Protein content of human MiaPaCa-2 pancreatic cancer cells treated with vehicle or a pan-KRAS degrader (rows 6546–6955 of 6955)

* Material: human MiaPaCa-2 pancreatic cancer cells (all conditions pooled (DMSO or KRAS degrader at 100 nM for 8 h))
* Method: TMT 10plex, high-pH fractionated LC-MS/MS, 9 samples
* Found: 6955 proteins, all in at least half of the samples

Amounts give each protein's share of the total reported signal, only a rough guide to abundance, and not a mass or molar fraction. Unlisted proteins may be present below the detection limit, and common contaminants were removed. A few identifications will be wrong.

| Gene | Share (ppm) | Found in |
| --- | --- | --- |
| NFKBIE | 5.9 | 9/9 |
| USP33 | 5.9 | 9/9 |
| CD55 | 5.9 | 9/9 |
| IGLL5/IGLC3/IGLC2/… | 5.9 | 9/9 |
| RTL5 | 5.9 | 9/9 |
| TATDN3 | 5.8 | 9/9 |
| SNAPC4 | 5.8 | 9/9 |
| EHF | 5.8 | 9/9 |
| LRRC58 | 5.8 | 9/9 |
| SIRT7 | 5.8 | 9/9 |
| CCNL1 | 5.8 | 9/9 |
| PEX16 | 5.8 | 9/9 |
| USP42 | 5.8 | 9/9 |
| FLNC | 5.7 | 9/9 |
| ZFYVE19 | 5.7 | 9/9 |
| UHMK1 | 5.7 | 9/9 |
| GALNT10 | 5.7 | 9/9 |
| SEC61G | 5.7 | 9/9 |
| BLOC1S6 | 5.7 | 9/9 |
| CCNA2 | 5.7 | 9/9 |
| CDAN1 | 5.7 | 9/9 |
| PRR14 | 5.7 | 9/9 |
| MCEE | 5.6 | 9/9 |
| IFT140 | 5.6 | 9/9 |
| KLHL15 | 5.6 | 9/9 |
| ZNF652/ZBTB47 | 5.6 | 9/9 |
| FBXO33 | 5.6 | 9/9 |
| NABP2 | 5.5 | 9/9 |
| MED28 | 5.5 | 9/9 |
| C19orf12 | 5.5 | 9/9 |
| PEX26 | 5.5 | 9/9 |
| RIPK2 | 5.5 | 9/9 |
| TPCN1 | 5.5 | 9/9 |
| MSL2 | 5.5 | 9/9 |
| TMEM115 | 5.5 | 9/9 |
| TEF | 5.5 | 9/9 |
| C1orf43 | 5.5 | 9/9 |
| RGS12 | 5.5 | 9/9 |
| PAN2 | 5.5 | 9/9 |
| DCAF10 | 5.4 | 9/9 |
| VPS41 | 5.4 | 9/9 |
| GGA3 | 5.4 | 9/9 |
| TUBA4A | 5.4 | 9/9 |
| KIF18A | 5.4 | 9/9 |
| LRRC42 | 5.4 | 9/9 |
| PIGW | 5.3 | 9/9 |
| PLSCR1 | 5.3 | 9/9 |
| ANK2 | 5.3 | 9/9 |
| ZFP1 | 5.3 | 9/9 |
| PDZD8 | 5.3 | 9/9 |
| IRF2 | 5.3 | 9/9 |
| NFKBIL1 | 5.3 | 9/9 |
| TOPORS | 5.3 | 9/9 |
| AVEN | 5.3 | 9/9 |
| TPM3 | 5.2 | 9/9 |
| FBXL17 | 5.2 | 9/9 |
| TEAD4 | 5.2 | 9/9 |
| TUBB1 | 5.1 | 9/9 |
| ABLIM1 | 5.1 | 9/9 |
| RBM4B | 5.1 | 9/9 |
| KPTN | 5.1 | 9/9 |
| CRBN | 5.1 | 9/9 |
| PLPPR3 | 5.1 | 9/9 |
| MAPRE2 | 5.1 | 9/9 |
| HSPG2 | 5.1 | 9/9 |
| MRPS14 | 5 | 9/9 |
| ITFG2 | 5 | 9/9 |
| TUBGCP6 | 5 | 9/9 |
| SUPT7L | 5 | 9/9 |
| ZHX3 | 5 | 9/9 |
| CHD7 | 5 | 9/9 |
| AIRIM | 5 | 9/9 |
| CLN6 | 5 | 9/9 |
| ZBTB40 | 4.9 | 9/9 |
| ABHD17A | 4.9 | 9/9 |
| RPGRIP1L | 4.9 | 9/9 |
| RLF | 4.9 | 9/9 |
| CACNA1E/CACNA1B/CACNA1A | 4.9 | 9/9 |
| MTRFR | 4.9 | 9/9 |
| MRPS12 | 4.8 | 9/9 |
| FAM204A | 4.8 | 9/9 |
| WDFY3 | 4.8 | 9/9 |
| CHST12 | 4.8 | 9/9 |
| EIF1B | 4.8 | 9/9 |
| RHBDD2 | 4.8 | 9/9 |
| GPD1 | 4.8 | 9/9 |
| TLK1 | 4.8 | 9/9 |
| TSPAN15 | 4.8 | 9/9 |
| SMDT1 | 4.7 | 9/9 |
| C3orf38 | 4.7 | 9/9 |
| TADA2B | 4.7 | 9/9 |
| MAP2K5 | 4.7 | 9/9 |
| ZNF770 | 4.7 | 9/9 |
| FOSL2 | 4.7 | 9/9 |
| CMTM7 | 4.7 | 9/9 |
| TAF1B | 4.7 | 9/9 |
| TXNDC15 | 4.7 | 9/9 |
| GMIP | 4.7 | 9/9 |
| UBXN2B | 4.7 | 9/9 |
| DPM3 | 4.7 | 9/9 |
| PIGX | 4.6 | 9/9 |
| GANC | 4.6 | 9/9 |
| TMEM63A | 4.6 | 9/9 |
| TAB3 | 4.6 | 9/9 |
| B3GNT2 | 4.6 | 9/9 |
| RHBDF2 | 4.5 | 9/9 |
| ARMC7 | 4.5 | 9/9 |
| XYLT2 | 4.5 | 9/9 |
| PDK2 | 4.5 | 9/9 |
| SHPRH | 4.5 | 9/9 |
| SMIM19 | 4.5 | 9/9 |
| ZNF22 | 4.5 | 9/9 |
| TBL1X/TBL1Y | 4.5 | 9/9 |
| ZNF121 | 4.4 | 9/9 |
| TTLL4 | 4.4 | 9/9 |
| FAM171A1 | 4.4 | 9/9 |
| PIP4P2 | 4.4 | 9/9 |
| LARP1B | 4.4 | 9/9 |
| ABCA3 | 4.4 | 9/9 |
| DYNLT2B | 4.4 | 9/9 |
| PTOV1 | 4.4 | 9/9 |
| RAD51D | 4.4 | 9/9 |
| SNRNP35 | 4.4 | 9/9 |
| BET1L | 4.4 | 9/9 |
| PLEKHA1 | 4.3 | 9/9 |
| SRD5A3 | 4.3 | 9/9 |
| PSMC3IP | 4.3 | 9/9 |
| CRELD1 | 4.3 | 9/9 |
| PISD | 4.3 | 9/9 |
| RSAD1 | 4.3 | 9/9 |
| PKN3 | 4.3 | 9/9 |
| SUPT3H | 4.3 | 9/9 |
| AMMECR1 | 4.3 | 9/9 |
| TAF11 | 4.3 | 9/9 |
| SPATA13/ARHGEF9/ARHGEF4 | 4.2 | 9/9 |
| PYROXD1 | 4.2 | 9/9 |
| PCGF6 | 4.2 | 9/9 |
| ESRRB/ESRRA | 4.2 | 9/9 |
| TCF12 | 4.2 | 9/9 |
| SNX19 | 4.2 | 9/9 |
| CLK4 | 4.2 | 9/9 |
| RWDD2B | 4.2 | 9/9 |
| LYST | 4.2 | 9/9 |
| STARD13 | 4.2 | 9/9 |
| NRGN | 4.2 | 9/9 |
| PDP2 | 4.2 | 9/9 |
| PSEN1 | 4.2 | 9/9 |
| ZBTB10 | 4.1 | 9/9 |
| DOLK | 4.1 | 9/9 |
| LRR1 | 4.1 | 9/9 |
| CCDC71 | 4.1 | 9/9 |
| ZNRF1 | 4.1 | 9/9 |
| GPN2 | 4.1 | 9/9 |
| ZNF316 | 4.1 | 9/9 |
| STK39 | 4.1 | 9/9 |
| POLR3G | 4 | 9/9 |
| MON1A | 4 | 9/9 |
| ZNF444 | 4 | 9/9 |
| MED9 | 4 | 9/9 |
| SH3D19 | 4 | 9/9 |
| C8orf76/ZHX1-C8orf76 | 4 | 9/9 |
| SNX25 | 4 | 9/9 |
| IGSF8 | 4 | 9/9 |
| TNFRSF10D | 4 | 9/9 |
| SMC1B | 3.9 | 9/9 |
| IRF9 | 3.9 | 9/9 |
| RNF187 | 3.9 | 9/9 |
| PABIR1 | 3.9 | 9/9 |
| MAGI1 | 3.9 | 9/9 |
| AGAP1 | 3.9 | 9/9 |
| RTEL1 | 3.9 | 9/9 |
| CA1 | 3.9 | 9/9 |
| CNNM2 | 3.9 | 9/9 |
| DPH7 | 3.9 | 9/9 |
| PUS10 | 3.9 | 9/9 |
| RGL2 | 3.9 | 9/9 |
| ZNF280D | 3.8 | 9/9 |
| TNFAIP8 | 3.8 | 9/9 |
| SPA17 | 3.8 | 9/9 |
| AP1S3 | 3.8 | 9/9 |
| PIGN | 3.8 | 9/9 |
| TUSC2 | 3.8 | 9/9 |
| WDR24 | 3.8 | 9/9 |
| SH3BP5L | 3.7 | 9/9 |
| EMC10 | 3.7 | 9/9 |
| PTRH1 | 3.7 | 9/9 |
| PTAR1 | 3.7 | 9/9 |
| BMI1 | 3.7 | 9/9 |
| STK17A | 3.7 | 9/9 |
| LGALSL | 3.7 | 9/9 |
| CYREN | 3.7 | 9/9 |
| DNAAF3 | 3.6 | 9/9 |
| COL6A2 | 3.6 | 9/9 |
| IFT46 | 3.6 | 9/9 |
| PRODH | 3.6 | 9/9 |
| DHDDS | 3.6 | 9/9 |
| TNFRSF12A | 3.6 | 9/9 |
| CERS1 | 3.6 | 9/9 |
| TMEM94 | 3.5 | 9/9 |
| PFKFB4/PFKFB1 | 3.5 | 9/9 |
| DNASE1L1 | 3.5 | 9/9 |
| BAHD1 | 3.5 | 9/9 |
| DCUN1D4 | 3.5 | 9/9 |
| MICA | 3.5 | 9/9 |
| ATRAID | 3.5 | 9/9 |
| PDSS1 | 3.4 | 9/9 |
| GTDC1 | 3.4 | 9/9 |
| MSL3/MSL3B | 3.4 | 9/9 |
| RNF170 | 3.4 | 9/9 |
| SPRYD7 | 3.4 | 9/9 |
| SHARPIN | 3.4 | 9/9 |
| PACS2 | 3.4 | 9/9 |
| NPTXR | 3.4 | 9/9 |
| MPHOSPH9 | 3.4 | 9/9 |
| MIB2 | 3.3 | 9/9 |
| ZNF740 | 3.3 | 9/9 |
| KIAA0513 | 3.3 | 9/9 |
| GON4L | 3.3 | 9/9 |
| SPPL2A | 3.3 | 9/9 |
| RFXANK | 3.3 | 9/9 |
| YIPF6 | 3.3 | 9/9 |
| TAF1A | 3.3 | 9/9 |
| SFXN2 | 3.2 | 9/9 |
| LATS2 | 3.2 | 9/9 |
| NAA80 | 3.2 | 9/9 |
| PGGHG | 3.2 | 9/9 |
| PARP12 | 3.2 | 9/9 |
| ASB6 | 3.2 | 9/9 |
| LNX2 | 3.2 | 9/9 |
| DHRS3 | 3.2 | 9/9 |
| ZNF746/ZNF783/ZNF212 | 3.2 | 9/9 |
| ABRACL | 3.2 | 9/9 |
| RAB4B | 3.1 | 9/9 |
| COX18 | 3.1 | 9/9 |
| MT-ND4 | 3.1 | 9/9 |
| RUFY3 | 3.1 | 9/9 |
| TRDMT1 | 3.1 | 9/9 |
| LCMT2 | 3 | 9/9 |
| FBXW8 | 3 | 9/9 |
| UBE2D3 | 3 | 9/9 |
| SIX5 | 3 | 9/9 |
| KIF27 | 3 | 9/9 |
| C19orf25 | 3 | 9/9 |
| SELENOS | 3 | 9/9 |
| CREG1 | 3 | 9/9 |
| SSBP4 | 2.9 | 9/9 |
| BTBD10 | 2.9 | 9/9 |
| SZT2 | 2.9 | 9/9 |
| CENPO | 2.9 | 9/9 |
| CYBRD1 | 2.9 | 9/9 |
| CEP63 | 2.9 | 9/9 |
| STN1 | 2.9 | 9/9 |
| WDR87 | 2.9 | 9/9 |
| PUSL1 | 2.9 | 9/9 |
| SNX21 | 2.9 | 9/9 |
| ADD2 | 2.9 | 9/9 |
| THAP4 | 2.9 | 9/9 |
| WDR76 | 2.9 | 9/9 |
| TTYH2 | 2.9 | 9/9 |
| YJU2B | 2.8 | 9/9 |
| ITGB1BP1 | 2.8 | 9/9 |
| ZC2HC1A | 2.8 | 9/9 |
| CDKN2AIPNL | 2.8 | 9/9 |
| WWC3 | 2.7 | 9/9 |
| CLCN5 | 2.7 | 9/9 |
| VAMP4 | 2.7 | 9/9 |
| TBC1D25 | 2.7 | 9/9 |
| AP4M1 | 2.7 | 9/9 |
| MRNIP | 2.6 | 9/9 |
| MTHFSD | 2.6 | 9/9 |
| USP6NL | 2.6 | 9/9 |
| DTWD1 | 2.6 | 9/9 |
| ISG20 | 2.6 | 9/9 |
| PROCR | 2.6 | 9/9 |
| FBXL19 | 2.5 | 9/9 |
| JAG2 | 2.5 | 9/9 |
| MPDU1 | 2.5 | 9/9 |
| TMEM65 | 2.5 | 9/9 |
| COMTD1 | 2.5 | 9/9 |
| ACAP3 | 2.5 | 9/9 |
| METTL9 | 2.5 | 9/9 |
| ZNF214 | 2.5 | 9/9 |
| AP4S1 | 2.5 | 9/9 |
| CHST14 | 2.5 | 9/9 |
| FBXW5 | 2.5 | 9/9 |
| ELF1 | 2.5 | 9/9 |
| PRMT6 | 2.5 | 9/9 |
| SIRT3 | 2.5 | 9/9 |
| SPATA2 | 2.5 | 9/9 |
| KCNN4 | 2.4 | 9/9 |
| NUDT22 | 2.3 | 9/9 |
| OTUB2 | 2.3 | 9/9 |
| UBE2E1 | 2.3 | 9/9 |
| FCHSD1 | 2.3 | 9/9 |
| SRCIN1 | 2.3 | 9/9 |
| ZRSR2 | 2.2 | 9/9 |
| EME1 | 2.2 | 9/9 |
| MAPK7 | 2.2 | 9/9 |
| DNAJB2 | 2.2 | 9/9 |
| CACNA2D1 | 2.2 | 9/9 |
| PXK | 2.1 | 9/9 |
| DMWD | 2.1 | 9/9 |
| NPHP1 | 2.1 | 9/9 |
| STK16 | 2.1 | 9/9 |
| MANEA | 2.1 | 9/9 |
| PER1 | 2 | 9/9 |
| MYC | 2 | 9/9 |
| AP5S1 | 2 | 9/9 |
| ATRN | 2 | 9/9 |
| ZNF691 | 2 | 9/9 |
| GALNT7 | 2 | 9/9 |
| SLC22A5 | 2 | 9/9 |
| USP30 | 1.9 | 9/9 |
| SYS1 | 1.9 | 9/9 |
| NME4 | 1.9 | 9/9 |
| B3GALNT2 | 1.9 | 9/9 |
| NPRL3 | 1.9 | 9/9 |
| ATG14 | 1.9 | 9/9 |
| EREG | 1.9 | 9/9 |
| IFT52 | 1.9 | 9/9 |
| DTD2 | 1.9 | 9/9 |
| ULBP3 | 1.9 | 9/9 |
| WDSUB1 | 1.9 | 9/9 |
| TRIM3/TRIM2 | 1.8 | 9/9 |
| MED30 | 1.8 | 9/9 |
| GNA12 | 1.8 | 9/9 |
| LRRC20 | 1.8 | 9/9 |
| DGCR6L/DGCR6 | 1.8 | 9/9 |
| CDKN1B | 1.8 | 9/9 |
| UNC50 | 1.8 | 9/9 |
| RNF26 | 1.8 | 9/9 |
| MBTD1 | 1.7 | 9/9 |
| PAFAH2 | 1.7 | 9/9 |
| DAB1 | 1.7 | 9/9 |
| BRINP3 | 1.7 | 9/9 |
| TMEM135 | 1.7 | 9/9 |
| SIMC1 | 1.7 | 9/9 |
| ARMC5 | 1.6 | 9/9 |
| DENND4B | 1.6 | 9/9 |
| CELSR1 | 1.6 | 9/9 |
| FHIP1B | 1.6 | 9/9 |
| GXYLT1 | 1.6 | 9/9 |
| AGO3 | 1.6 | 9/9 |
| FHL3 | 1.6 | 9/9 |
| TCP11L1 | 1.5 | 9/9 |
| STARD10 | 1.5 | 9/9 |
| ALAD | 1.5 | 9/9 |
| COLGALT2 | 1.5 | 9/9 |
| IGSF3 | 1.5 | 9/9 |
| PSMB8 | 1.5 | 9/9 |
| LRCH1 | 1.4 | 9/9 |
| ZMAT5 | 1.4 | 9/9 |
| MBLAC1 | 1.4 | 9/9 |
| SLFN5 | 1.4 | 9/9 |
| PIGA | 1.4 | 9/9 |
| COL5A1 | 1.4 | 9/9 |
| DPAGT1 | 1.3 | 9/9 |
| ARHGAP32 | 1.3 | 9/9 |
| MYH3/MYH7/MYH4/… | 1.3 | 9/9 |
| RGS4 | 1.3 | 9/9 |
| DAPK3 | 1.2 | 9/9 |
| MMP15 | 1.2 | 9/9 |
| PAPSS2 | 1.2 | 9/9 |
| DGKA | 1.2 | 9/9 |
| HEXD | 1.2 | 9/9 |
| EAF1 | 1.2 | 9/9 |
| SEC11C | 1.2 | 9/9 |
| STRADB | 1.1 | 9/9 |
| RTN4R | 1.1 | 9/9 |
| NDUFAF5 | 1.1 | 9/9 |
| NR1H2/NR1H3 | 1.1 | 9/9 |
| PLAUR | 1 | 9/9 |
| LPXN | 0.99 | 9/9 |
| ITGB3BP | 0.99 | 9/9 |
| HID1 | 0.98 | 9/9 |
| BNIP2 | 0.97 | 9/9 |
| RAB2B | 0.97 | 9/9 |
| TPBG | 0.96 | 9/9 |
| AMDHD2 | 0.96 | 9/9 |
| THSD1 | 0.96 | 9/9 |
| DENND3 | 0.9 | 9/9 |
| KANSL2 | 0.87 | 9/9 |
| ASAH1 | 0.81 | 9/9 |
| SPIRE1 | 0.78 | 9/9 |
| MLLT11 | 0.77 | 9/9 |
| PPFIA3 | 0.77 | 9/9 |
| PRND | 0.68 | 9/9 |
| PLEKHG3 | 0.67 | 9/9 |
| SEPHS2 | 0.64 | 9/9 |
| RBFA | 0.63 | 9/9 |
| CNTROB | 0.63 | 9/9 |
| TRIM13 | 0.62 | 9/9 |
| KDM5B | 0.6 | 9/9 |
| NDST1 | 0.58 | 9/9 |
| HSCB | 0.55 | 9/9 |
| MLF1 | 0.52 | 9/9 |
| PRDM15 | 0.49 | 9/9 |
| INPP5K | 0.44 | 9/9 |
| SLC25A16 | 0.43 | 9/9 |
| PIAS1 | 0.4 | 9/9 |
| OIP5 | 0.36 | 9/9 |
| XRCC2 | 0.31 | 9/9 |
| CHML | 0.3 | 9/9 |
| AXL | 0.29 | 9/9 |
| COMMD10 | 0.27 | 9/9 |
| RANBP17 | 0.23 | 9/9 |
| ARMCX5 | 0.17 | 9/9 |
| PLEKHH3 | 0.17 | 9/9 |
| ZNF587/ZNF417/ZNF776 | 0.15 | 9/9 |
| CCDC78 | 0.023 | 7/9 |